O-Ethylhomoserine

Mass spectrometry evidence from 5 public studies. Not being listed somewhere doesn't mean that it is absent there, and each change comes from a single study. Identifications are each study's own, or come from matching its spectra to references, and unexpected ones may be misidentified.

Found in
• head (Drosophila melanogaster)	1 study
• cultured cells (Eggerthella lenta)	1 study
• cultured cells (Fusobacterium nucleatum)	1 study
• feces (Homo sapiens)	1 study
• blood plasma (Homo sapiens)	1 study
• cerebral cortex (Mus musculus)	1 study
• feces (microbial community with Homo sapiens)	1 study